Title: Gallus gallus Docking protein 2 (DOK2) [A0A8V0ZAN7]

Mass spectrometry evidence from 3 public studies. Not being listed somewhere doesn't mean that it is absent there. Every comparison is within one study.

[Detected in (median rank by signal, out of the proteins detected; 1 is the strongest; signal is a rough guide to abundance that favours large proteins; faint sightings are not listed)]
  DT40 cells [rank 1100 of 4100 (1 study)]
  bursa of Fabricius (Gallus gallus with Reticuloendotheliosis virus) [rank 2300 of 5600 (1 study)]
  liver [rank 3100 of 5300 (1 study)]

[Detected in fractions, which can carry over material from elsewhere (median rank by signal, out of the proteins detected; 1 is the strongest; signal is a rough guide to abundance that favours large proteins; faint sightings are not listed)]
  DT40 cells, chromatin [rank 1200 of 4200 (1 study)]